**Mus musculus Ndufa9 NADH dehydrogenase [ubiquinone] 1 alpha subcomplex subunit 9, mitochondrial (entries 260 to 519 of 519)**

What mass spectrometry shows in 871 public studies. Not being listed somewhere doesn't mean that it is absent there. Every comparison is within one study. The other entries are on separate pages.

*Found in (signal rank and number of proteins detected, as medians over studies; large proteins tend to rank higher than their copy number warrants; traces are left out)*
• ovary  rank 1800 of 6900 (2 studies, 1200 to 2400)
• muscle stem cells  rank 1700 of 5900 (2 studies, 1300 to 2100)
• peritoneal macrophages  rank 1900 of 6800 (1 study)
• bEnd.3 cells  rank 1600 of 5300 (2 studies, 1600 to 1700)
• pancreatic cancer organoids  rank 1600 of 5100 (1 study)
• BV-2 cells  rank 1800 of 6200 (3 studies, 960 to 1900)
• 4-cell embryo  rank 1400 of 3600 (2 studies, 1200 to 1600)
• LLC cells  rank 1700 of 5500 (1 study)
• embryonic stem cells  rank 1600 of 5000 (23 studies, middle half 1200 to 2000)
• full-grown oocytes  rank 1300 of 3200 (2 studies, 1200 to 1400)
• pancreatic epithelial cells  rank 1700 of 5400 (1 study)
• 2-cell embryo  rank 1100 of 2200 (1 study)
• prostate  rank 1300 of 3100 (2 studies, 1100 to 1500)
• peritoneal mast cells  rank 1600 of 4700 (1 study)
• oocytes and preimplantation embryos  rank 1200 of 2600 (1 study)
• blastocyst  rank 1600 of 4400 (3 studies, 1300 to 1700)
• Pfa1 cells  rank 1500 of 4100 (1 study)
• peritoneal exudate cells  rank 1600 of 4700 (1 study)
• Hoxb8-FL cells  rank 1200 of 2600 (1 study)
• podocytes  rank 1800 of 5500 (2 studies, 940 to 2600)
• reticulocytes  rank 1100 of 2000 (1 study)
• activated splenocytes  rank 1800 of 5000 (1 study)
• 1-cell embryo  rank 1300 of 2500 (1 study)
• AML12 cells  rank 1600 of 4100 (3 studies, 1200 to 1800)
• calvaria  rank 1700 of 4600 (1 study)
• KP-1 cells  rank 1500 of 3600 (1 study)
• CLU177 cells  rank 1600 of 4100 (1 study)
• mIMCD-3 cells  rank 1800 of 5100 (2 studies, 1300 to 2400)
• kidney medullary cells  rank 1700 of 4200 (1 study)
• pelvis  rank 2100 of 6100 (1 study)
• kidney abscess (Mus musculus with Staphylococcus aureus)  rank 1200 of 2100 (1 study)
• ML-1 cells  rank 2300 of 7000 (1 study)
• forearm bone  rank 2200 of 6400 (1 study)
• splenic CD4+ T cells  rank 1100 of 1700 (1 study)
• macrophages  rank 2100 of 5500 (2 studies, 2000 to 2100)
• intestinal crypts  rank 1700 of 3800 (2 studies, 630 to 2800)
• MutuDC cells  rank 2300 of 6400 (1 study)
• MEF cells  rank 2000 of 5100 (1 study)
• abscess interface (Mus musculus with Staphylococcus aureus)  rank 1400 of 2200 (1 study)
• BMA3.1A7 cells  rank 2200 of 5500 (1 study)
• pre-B cells  rank 1600 of 3000 (2 studies, 1500 to 1800)
• γδT17 cells  rank 2300 of 6100 (1 study)
• KPK cells  rank 1800 of 3700 (1 study)
• reprogrammed hepatocytes  rank 1900 of 3800 (1 study)
• blood myeloid cells  rank 2400 of 6000 (1 study)
• Hepa 1-6 cells  rank 2400 of 6100 (2 studies, 2100 to 2700)
• RAW264.7 cells (Mus musculus with Streptococcus suis)  rank 1700 of 2800 (1 study)
• Th17 cells  rank 2200 of 4600 (2 studies, 1000 to 3300)
• activated T cells  rank 1500 of 2300 (1 study)
• midbrain  rank 2300 of 5100 (1 study)
• bone marrow neutrophils  rank 2100 of 4000 (3 studies, 1400 to 2300)
• lens fiber cells  rank 1600 of 2400 (1 study)
• inhibitory forebrain neurons  rank 2100 of 3800 (1 study)
• NIH-3T3 cells  rank 2400 of 4900 (5 studies, 1800 to 3300)
• lung neutrophils  rank 2200 of 4000 (2 studies, 1600 to 2700)
• Pfa1 embryonic fibroblasts  rank 1800 of 2800 (1 study)
• synovial fluid cells  rank 2000 of 3100 (1 study)
• Hoxb8-derived macrophages  rank 2400 of 4300 (1 study)
• pancreatic cancer cells  rank 3100 of 7100 (1 study)
• cancer-associated fibroblasts  rank 2800 of 5500 (1 study)
• hepatoma cells  rank 3600 of 8600 (1 study)
• natural killer cells  rank 2700 of 4600 (1 study)
• femur  rank 3100 of 6200 (1 study)
• pluripotent stem cells  rank 3600 of 7000 (1 study)
• mast cells  rank 4400 of 6600 (1 study)
• mammary xenograft tumor (Homo sapiens with Mus musculus)  rank 5100 of 8100 (1 study)

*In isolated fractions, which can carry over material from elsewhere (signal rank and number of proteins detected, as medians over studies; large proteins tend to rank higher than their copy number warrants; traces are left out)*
• heart, membranes  rank 60 of 3800 (2 studies)
• heart, integral membranes  rank 37 of 1100 (1 study)
• kidney tubular epithelial cells, mitochondria  rank 54 of 1400 (1 study)
• heart, decellularized extracellular matrix  rank 93 of 2600 (1 study)
• prefrontal cortex, synaptic membranes  rank 100 of 3100 (1 study)
• skeletal muscle, integral membranes  rank 62 of 1100 (1 study)
• kidney, integral membranes  rank 83 of 1700 (1 study)
• brain, mitochondria  rank 100 of 2400 (3 studies, 18 to 110)
• kidney, extracted fraction  rank 100 of 2300 (1 study)
• spleen, integral membranes  rank 100 of 2200 (1 study)
• brown adipose tissue, mitochondria  rank 74 of 1100 (7 studies, 50 to 140)
• forebrain, integral membranes  rank 100 of 1900 (1 study)
• hippocampus, synaptic membranes  rank 130 of 2900 (1 study)
• heart, mitochondria  rank 76 of 890 (15 studies, middle half 67 to 96)
• synaptosomes  rank 120 of 2300 (2 studies, 100 to 140)
• brown adipocytes, mitochondria  rank 150 of 3200 (1 study)
• heart left ventricle, soluble fraction  rank 160 of 3800 (1 study)
• cerebral cortex, synaptosomes  rank 210 of 6400 (2 studies, 170 to 250)
• skeletal muscle, mitochondria  rank 65 of 580 (3 studies, 11 to 68)
• striatum, synaptic membranes  rank 150 of 2700 (2 studies, 95 to 200)
• gastrocnemius muscle, soluble fraction  rank 190 of 4300 (1 study)
• urinary bladder, integral membranes  rank 130 of 1800 (1 study)
• cerebellum, synaptic membranes  rank 170 of 3000 (1 study)
• hippocampus, autophagic vesicles  rank 130 of 1800 (1 study)
• hippocampus, synaptosomes  rank 200 of 3900 (6 studies, 94 to 500)
• brain, synaptic vesicles  rank 190 of 3100 (1 study)
• neocortex, polysomes  rank 160 of 2000 (1 study)
• striatum, synaptosomes  rank 320 of 7800 (1 study)
• intestine, integral membranes  rank 170 of 1900 (1 study)
• hippocampus, FACS-sorted mossy fiber synaptosomes  rank 190 of 2400 (1 study)
• spinal cord, insoluble fraction  rank 240 of 3800 (1 study)
• kidney, mitochondria  rank 130 of 1100 (2 studies, 98 to 160)
• skeletal muscle, soluble fraction  rank 220 of 3100 (1 study)
• hippocampus, P2 membrane fraction  rank 210 of 2900 (1 study)
• brain, myelin  rank 170 of 1600 (1 study)
• cerebral cortex, synaptoneurosomes  rank 330 of 5500 (2 studies, 230 to 440)
• striatum, synaptic mitochondria  rank 150 of 1000 (1 study)
• skeletal muscle, myofibrillar fraction  rank 150 of 1100 (1 study)
• intestinal organoids, mitochondria  rank 250 of 2700 (1 study)
• neocortex, 80S ribosomes  rank 230 of 2200 (1 study)
• liver, mitochondria  rank 220 of 1600 (7 studies, 140 to 570)
• brain, membranes  rank 340 of 3900 (3 studies, 180 to 340)
• brain, synaptoneurosomes  rank 350 of 4300 (1 study)
• brain, amyloid plaques  rank 130 of 610 (1 study)
• retina photoreceptor segments, photoreceptor segments  rank 300 of 3000 (1 study)
• liver, cytoplasm  rank 440 of 6600 (1 study)
• inferior colliculus, synaptosome-enriched P2 fraction  rank 400 of 4700 (1 study)
• lung, integral membranes  rank 280 of 2200 (1 study)
• cerebral cortex, synaptic fraction  rank 250 of 1700 (1 study)
• cortical neuron soma, soma  rank 470 of 5800 (1 study)
• cerebral cortex, synaptic membranes  rank 210 of 1100 (1 study)
• retina, membranes  rank 330 of 2600 (2 studies, 140 to 510)
• striatum, crude synaptosomes  rank 190 of 830 (1 study)
• adipocytes, extracellular vesicles  rank 270 of 1800 (1 study)
• C2C12 cells, nucleus  rank 520 of 5800 (1 study)
• brain and spinal cord, myelin  rank 450 of 4400 (1 study)
• macrophages, ribosomes  rank 270 of 1400 (1 study)
• cerebellar neurons, axons  rank 260 of 1100 (1 study)
• skeletal muscle, insoluble fraction  rank 330 of 1800 (1 study)
• bone marrow, membranes  rank 730 of 8500 (1 study)
• liver, membranes  rank 480 of 3500 (1 study)
• sciatic nerve, myelin  rank 270 of 1000 (1 study)
• pancreas, soluble fraction  rank 550 of 4000 (1 study)
• frontal cortex, synaptosomes  rank 530 of 3000 (1 study)
• primary hepatocytes, insoluble fraction  rank 510 of 2200 (1 study)
• cortical neuron neurites, neurites  rank 740 of 4500 (1 study)
• splenic dendritic cells, intracellular compartment  rank 430 of 1500 (1 study)
• embryonic stem cells, nucleus  rank 930 of 6700 (1 study)
• kidney, nuclear extract  rank 1100 of 7200 (1 study)
• GT1-7 cells, mitochondria  rank 760 of 3400 (1 study)
• striatum synaptosomes, synaptosomes  rank 680 of 2500 (1 study)
• brain microvessels, microvascular fragments  rank 1400 of 9100 (1 study)
• embryonic fibroblasts, membranes  rank 870 of 3700 (1 study)
• GT1-7 cells, light organelle pellet  rank 870 of 3500 (1 study)
• cerebral cortex, cytosol  rank 1300 of 8200 (1 study)
• mesothelial cells, membranes  rank 1300 of 6000 (1 study)
• stem cells, chromatin  rank 1200 of 4600 (1 study)
• C2C12 cells, cytoplasm  rank 1600 of 6900 (1 study)
• liver, nuclear extract  rank 1600 of 6500 (1 study)

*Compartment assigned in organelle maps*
• mitochondrion  cortical neurons, liver, E14TG2a cells, RAW264.7 cells

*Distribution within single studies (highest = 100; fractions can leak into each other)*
• heart mitochondria 100, brown adipose tissue mitochondria 37, kidney mitochondria 35, liver mitochondria 27
• right ventricle 100, right atrium 55, left atrium 53, left ventricle 32
• kidney 100, brain 77, liver 51
• kidney 100, lung 16, spleen 5, thymus 5
• muscle-tendon junction 100, skeletal muscle 94, tendon 30
• heart 100, brain 34, skeletal muscle 30, kidney 18, down to small intestine 4
• dorsal spinal cord 100, dorsal root ganglion 48, sciatic nerve 20, paw skin 14
• fractions of neural stem cells: nucleus 100, whole 86, cytosol 38
• fractions of 4T1 cells: motile vesicles 100, blebbisomes 65, 2800 g pellet 45, large extracellular vesicles 12, down to small extracellular vesicles 2

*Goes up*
• brain of C57BL/6J mice | 4 weeks vs 1 week of age | 2.7x (n=9)
• brown adipose tissue of mice | 12 weeks high-fat diet vs chow diet, in wild type | 1.7x (n=4)
• C2C12 mouse myoblast cells | Zbed6 knockout vs wild type | 2.2x
• primary CD4+ T cells from mice transduced with an empty vector | CD3/CD28 activation for 24 h vs non-stimulated, empty vector | 1.5x (n=4)
• mouse embryonic fibroblasts and early iPSC colonies during reprogramming with Yamanaka factors | CYLD-deficient vs wild-type, day 3 of reprogramming | 1.7x (n=3)
• mouse embryonic fibroblasts and early iPSC colonies during reprogramming with Yamanaka factors | CYLD-deficient vs wild-type, day 4 of reprogramming | 1.7x (n=3)
• immortalized mouse embryonic fibroblasts | Lonp1 siRNA knockdown (48 h) vs non-targeting siRNA | 2.1x (n=3)
• immortalized mouse embryonic fibroblasts | Clpp knockout plus Lonp1 knockdown vs control | 2.9x (n=3)
• immortalized mouse embryonic fibroblasts | Lonp1 siRNA knockdown vs non-targeting siRNA, both in Clpp knockout cells | 3.2x (n=3)
• kidney of C57BL/6J mice | 4 weeks vs 1 week of age | 2.9x (n=10)
• oocyte-like cells (mini-oocytes) induced in culture from mouse embryonic stem cells vs fully grown oocytes collected from ovaries of mice | 4F mini-oocytes (day 21) vs in vivo fully grown oocytes | 1.8x (n=3)
• oocyte-like cells (mini-oocytes) induced in culture from mouse embryonic stem cells vs fully grown oocytes collected from ovaries of mice | 8F mini-oocytes (day 21) vs in vivo fully grown oocytes | 1.8x (n=3)
• NIH 3T3 mouse fibroblasts embedded in 3D collagen type I matrices | anoxia vs normoxia, both in stiff collagen matrix | 2.3x (n=3)
• primary hepatocytes isolated from liver of adult male C57BL/6NTac mice and 2D-cultured vs liver of adult male C57BL/6NTac mice | 24 h 2D culture of primary hepatocytes vs whole liver | 2.5x (n=8)
• sorted male germ cells from mouse testis | zygotene vs leptotene spermatocytes | 1.7x (n=3)
• sorted male germ cells from mouse testis | early pachytene vs zygotene spermatocytes | 1.6x (n=3)
• subcutaneous white adipose tissue of male C57BL/6J mice | cold (5 °C) vs thermoneutral (30 °C), 3 weeks | 4.3x (n=5)
• white adipose tissue of mice | 5% protein vs 20% protein diet, both high-carbohydrate, wild type | 2.3x (n=4)

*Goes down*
• 3T3-L1 adipocytes differentiated in culture | Lactobacillus reuteri lysate vs untreated, day 8 of differentiation | 1.5x (n=4)
• adipocyte-derived extracellular vesicles from epididymal white adipose tissue of male C57BL/6J mice, isolated by ultracentrifugation | obese vs lean mice, ultracentrifugation-isolated AdEVs | 1.7x (n=4)
• brown adipose tissue of adult mice | germline Ucp1 knockout vs wild type | 2x (n=8)
• C2C12 mouse myotubes | sorafenib vs DMSO | 6x (n=3)
• cerebellum of adult mice | insulin glargine vs vehicle, in Atm knockout | 1.9x (n=3)
• isolated colonic epithelial cells of mice | Citrobacter rodentium infection (14 days) vs uninfected, in epithelial Dhps-deleted mice | 1.5x (n=3)
• EpCAM+ colonic epithelial cells sorted from distal colon of C57BL/6 mice | wild-type C. rodentium-attached cells (6 dpi) vs uninfected | 1.6x (n=3)
• EpCAM+ colonic epithelial cells sorted from distal colon of C57BL/6 mice | CRM12 C. rodentium-attached cells (6 dpi) vs uninfected | 1.5x (n=3)
• in vitro activated cytotoxic T lymphocytes from mouse, maintained in IL-2 | Usp30 knockout vs wild type, IL-2 maintained | 3.4x (n=4)
• in vitro activated cytotoxic T lymphocytes from mouse, maintained in IL-2 | Usp30 knockout vs wild type, both restimulated with anti-CD3 for 4.5 h | 3.3x (n=4)
• in vitro activated cytotoxic T lymphocytes from mouse, maintained in IL-2 | Usp30 knockout vs wild type, both restimulated with anti-CD3 for 4.5 h plus cycloheximide | 4.2x (n=4)
• mouse embryonic fibroblasts | 1.5 mM IMT (48 h) vs untreated control | 1.6x (n=4)
• ribosome-associated proteins enriched by RAPIDASH from mouse E14 embryonic stem cells vs ribosome-containing sucrose cushion pellet from mouse E14 embryonic stem cells | RAPIDASH eluate vs sucrose cushion pellet | 2.7x (n=3)
• epididymal visceral white adipose tissue of mice | 8 weeks high-fat diet vs 8 weeks regular chow | 2.6x (n=5)
• epididymal visceral white adipose tissue of mice | 4 weeks high-fat diet then 4 weeks chow vs 8 weeks regular chow | 2.5x (n=5)
• heart mitochondria isolated from 17-week-old mice | Clpp knockout vs wild type | 1.6x (n=3)
• ultrapure mitochondria isolated from hearts of 11-week-old mice | Ssbp1 knockout vs control | 4.3x (n=5)
• ultrapure mitochondria isolated from hearts of 17-week-old mice | Ssbp1 knockout vs control | 5.7x (n=5)
• heart tissue of mice | heterozygous Chchd10 mutant knock-in vs wild type | 2.8x (n=4)
• Percoll-purified mitochondria from hearts of mice | Polrmt knockout vs control | 2.7x (n=9)
• Percoll-purified mitochondria from hearts of mice | Tfam knockout vs control | 4.6x (n=2)
• Percoll-purified mitochondria from hearts of mice | Mterf4 knockout vs control | 5.1x (n=4)
• Percoll-purified mitochondria from hearts of mice | Lrpprc knockout vs control | 1.9x (n=3); this study has 2 more such comparisons
• Percoll-purified heart mitochondria of 12-week-old C57BL/6N mice | Slirp knockout vs wild type | 1.6x (n=5)
• hearts of C57BL/6J mice | Ant1 knockout vs wild type | 1.9x (n=3)
• heart tissue of mice | Barth syndrome model vs wild type, both given solvent | 2.8x (n=3)
• heart of mice fed regular chow or nicotinamide riboside chow | Taz knockout vs wild type, both on regular chow | 2.3x (n=6)
• NP-40 soluble fraction of left ventricles of 14-17 week old mice | Rbm20 P635L knock-in vs wild type | 1.5x (n=6)
• NP-40 soluble fraction of left ventricles of 14-17 week old mice | Rbm20 R636Q knock-in vs wild type | 1.8x (n=6)
• left ventricular heart tissue of mice with cardiomyocyte-selective Rhot1/2 deletion or controls | cardiomyocyte Rhot1/2 knockout vs control, at 4 weeks of age | 1.6x (n=6)
• immortalized adult-derived mouse microglial (IMG) cells | LPS (24 h) vs untreated, in wild type cells | 1.6x (n=3)
• immortalized bone-marrow-derived macrophages from mice | Pam3CSK4 (100 ng/mL, 6 h) vs untreated | 4.2x (n=3)
• immortalized bone-marrow-derived macrophages from mice | extracellular Kdo2-lipid A (1 ng/mL, 24 h) vs untreated | 5.2x (n=3)
• immortalized bone-marrow-derived macrophages from mice | Pam3CSK4 priming then transfected Kdo2-lipid A vs untreated | 6.3x (n=3)
• immortalized bone-marrow-derived macrophages from mice | Pam3CSK4 priming then transfected lipid IVa vs untreated | 4.7x (n=3)
• intestinal epithelial cells isolated from the colon of mice | wild-type Citrobacter rodentium infection vs uninfected | 1.4x (n=2)
• kidney of adult mice | unilateral ureteral obstruction vs sham operation | 3.8x (n=5)
• mitochondria isolated from liver of adult C3H/HeJ mice | DEN-induced tumor vs nontumor tissue of DEN-treated mice | 1.8x (n=9)
• liver tissue of adult male C57BL/6N mice on a chow diet | IMT vs vehicle, both on a chow diet | 2x (n=3)
• liver tissue of adult male C57BL/6N mice on a high-fat diet | IMT vs vehicle, both on a high-fat diet | 2x (n=3)
• ultrapure mitochondria isolated from liver of adult male C57BL/6N mice on a chow diet | IMT vs vehicle, both on a chow diet | 1.9x (n=3)
• ultrapure mitochondria isolated from liver of adult male C57BL/6N mice on a high-fat diet | IMT vs vehicle, both on a high-fat diet | 2.2x (n=3)
• cytoplasmic fraction of livers from 3-month-old C57BL/6 mice | hepatocyte-specific Atg7 knockout vs control | 1.7x
• mouse macrophages in culture | Neisseria OMVs (50 µg/mL, 24 h) vs PBS | 1.7x (n=3)
• cultured primary mouse mast cells | IL-4 vs untreated | 1.6x (n=4)
• cultured primary mouse mast cells | IgE and IL-4 vs untreated | 1.8x (n=4)
• mouse MH22a hepatoma cells | tirapazamine-resistant subline (kept in 5 µM tirapazamine) vs parental line | 1.3x (n=3)
• polysome fraction from neocortex of CD-1 mice | E17 vs E15.5 | 1.6x (n=3)
• YFP-high sorted Purkinje neurons of mice | Mfn2 knockout vs control, at 8 weeks | 1.6x (n=3)
• phagosomes isolated from RAW264.7 mouse macrophages | IFN-γ activation vs resting | 2.3x (n=3)
• right ventricle of mice | Pkp2 conditional knockout vs control | 2x (n=5)
• striatum of 30-week-old male mice | PolgA mtDNA mutator vs wild type, both sedentary | 1.3x (n=4)
• visceral white adipose tissue of adult male C57BL/6 mice | high-fat diet vs control diet | 1.8x (n=6)
• visceral white adipose tissue of adult male C57BL/6 mice | high-fat diet in low responders vs control diet | 1.5x (n=6)

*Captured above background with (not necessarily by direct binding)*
• streptavidin pull-downs of biotinylated proteins from isolated cortical blood vessels of adult mice with astrocyte-specific AAV expression | astrocyte TurboID endfoot pull-down vs tdTomato control pull-down, both LPS-injected | 2.4x (n=3)
• APEX2 proximity-labelling streptavidin pull-downs from mouse C2C12 myoblasts | Twinkle-APEX2 vs empty vector | quantified only in Twinkle-APEX2 (n=3)
• APEX2 proximity-labelling streptavidin pull-downs from mouse C2C12 myoblasts | Twinkle-K320E-APEX2 vs empty vector | quantified only in K320E-APEX2 (n=3)
• affinity pull-downs from cultured mouse cells | TUBA4A pull-down vs GFP alone | quantified only in TUBA4A bait (n=8)
• anti-FLAG pull-downs from Atg7 knockout mouse embryonic fibroblasts | ATG7(2) pull-down vs empty vector pull-down | quantified only in ATG7(2) bait (n=3)
• immunoprecipitates from E16.5 foetal testes of mice | anti-SPOCD1 IP from K464A mutant testes vs control rabbit serum IP | quantified only in SPOCD1 IP K464A (n=3)
• streptavidin pull-downs of mitochondrial proximity-labeled proteins from dissociated kidney cells of healthy C57BL/6 mice | photocatalyst CAT-S labeling vs no-catalyst control | 2.3x (n=3)
• pull-downs with avidin beads from mouse liver lysate | RACK2 pull-down vs beads without RACK2, both with 10 uM KIKIC peptide | 2.3x (n=2)
• antibody-guided proximity-labeling pull-downs from mouse RAW264.7 macrophage cells | SSBP1 antibody vs PABPC1 antibody | 2.6x (n=3)

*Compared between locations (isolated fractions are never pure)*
• extracellular vesicles from mouse 4T1 breast cancer cells | MoVes vs small EVs | 60x higher (n=3)
• extracellular vesicles from mouse 4T1 breast cancer cells | MoVes vs large EVs | 6.9x higher (n=3)
• Mus musculus brain | MDVs vs parental mitochondria, PINK1 wild-type | 2.3x lower (n=3)
• Mus musculus | isolated brain endothelial cells vs full brain tissue | 1.8x lower (n=4)
• Mus musculus | GFP-positive interneurons vs GFP-negative cells, both from sham mice | 1.5x lower (n=6)
• Mus musculus | dorsal spinal cord vs dorsal root ganglia | 2.1x higher (n=6)
• Mus musculus mitochondria | heart vs brown adipose tissue | 2.8x higher (n=5)
• Mus musculus | heart vs skeletal muscle | 1.6x higher (n=4)
• Mus musculus | kidney vs brain | 1.4x higher (n=2)
• Mus musculus nuclear extract | kidney vs liver, ZT4 | 1.8x higher (n=3)
• Mus musculus nuclear extract | kidney vs liver, ZT7 | 2.3x higher (n=3)
• Mus musculus nuclear extract | kidney vs liver, ZT10 | 2.3x higher (n=3)
• Mus musculus | abscess vs cortex, 10 days post infection | quantified only in Cortex 10 dpi (n=2)
• Mus musculus mitochondria | liver vs heart | 3.7x lower (n=5)
• Mus musculus | liver vs brain | 1.5x lower (n=2)
• Mus musculus | lung vs kidney | 7x lower (n=3)
• mouse neural stem cells | nucleus vs cytosol | 2.6x higher (n=4)
• Mus musculus | outer nuclear layer vs photoreceptor segments, in control mice | 13x lower (n=6)
• heart tissue of mice | right atrium vs right ventricle | 1.8x lower (n=3)
• Mus musculus T-cell blasts | TIS vs parental cell lysate | 16x lower (n=3)
• Mus musculus T-cell blasts | TIS vs parental cell lysate | 100x lower (n=3)
• Mus musculus T-cell blasts | CD8+ vs CD4+ T-cell blast lysate | 1.6x lower (n=3)
• soleus muscle of mice, dissected into parts | tendon vs central muscle | 3.1x lower (n=4)
• soleus muscle of mice, dissected into parts | tendon vs muscle-tendon junction | 3.5x lower (n=4)